Bacillus subtilis metI (Cystathionine gamma-synthase/O-acetylhomoserine (thiol)-lyase) [O31631]

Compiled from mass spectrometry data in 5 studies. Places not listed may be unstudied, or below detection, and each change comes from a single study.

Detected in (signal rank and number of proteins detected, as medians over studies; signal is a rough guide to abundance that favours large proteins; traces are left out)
• pellicle biofilm; no. 120 of 2500 (1 study)
• cultured cells; no. 350 of 1600 (3 studies, 200 to 880)

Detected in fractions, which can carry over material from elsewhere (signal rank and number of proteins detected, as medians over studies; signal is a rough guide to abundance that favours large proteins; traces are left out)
• cultured cells, cytosol; no. 210 of 1100 (1 study)

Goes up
• Bacillus subtilis 168 cells grown in LB; transition phase vs late exponential phase, wild type: 2.3× (n=4)
• pellicle biofilm of Bacillus subtilis NCIB 3610; 20 h vs 8 h of biofilm growth: 1.5× (n=3)

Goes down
• Bacillus subtilis cultures grown in LB medium at 37 °C; ymcA deletion vs wild type, 60 min after shift to 54 °C: 4.2× (n=3)